Danio rerio rbm4.3 – RNA-binding motif protein 4.3

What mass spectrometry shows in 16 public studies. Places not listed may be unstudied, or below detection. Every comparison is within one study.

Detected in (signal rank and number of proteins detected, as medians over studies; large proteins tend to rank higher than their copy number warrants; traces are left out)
- embryo  #190 of 2700 (4 studies, 82 to 840)
- testis  #160 of 1100 (1 study)
- larva  #190 of 1300 (1 study)
- endothelial cells  #230 of 2000 (1 study)
- larval trunk  #460 of 5700 (1 study)
- atrium  #470 of 5300 (1 study)
- PAC2 cells  #520 of 6400 (1 study)
- liver  #520 of 5200 (1 study)
- ventricle  #580 of 5000 (1 study)
- eye  #360 of 1700 (2 studies, 240 to 470)
- sperm  #610 of 4700 (1 study)
- heart atrium  #360 of 830 (1 study)
- heart  #630 of 1200 (1 study)